FN1 – Fibronectin, Oryctolagus cuniculus

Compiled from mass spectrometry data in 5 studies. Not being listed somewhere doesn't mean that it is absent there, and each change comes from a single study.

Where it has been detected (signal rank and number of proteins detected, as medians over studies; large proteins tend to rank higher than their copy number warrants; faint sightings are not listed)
• heart left ventricle | no. 120 of 4300 (1 study)
• liver | no. 450 of 800 (3 studies, 400 to 510)
• liver (Oryctolagus cuniculus with Rabbit haemorrhagic disease virus) | no. 770 of 1200 (1 study)

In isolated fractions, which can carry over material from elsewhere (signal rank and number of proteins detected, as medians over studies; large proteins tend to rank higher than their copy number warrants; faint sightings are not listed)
• blood serum, depleted of abundant proteins | no. 36 of 310 (1 study)
• blood serum, depleted of abundant proteins (Oryctolagus cuniculus with Schistosoma japonicum) | no. 36 of 280 (1 study)

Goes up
• serum of New Zealand rabbits depleted of albumin and IgG; 6 weeks after Schistosoma japonicum infection vs before infection: 2.9× (n=3, technical repeats)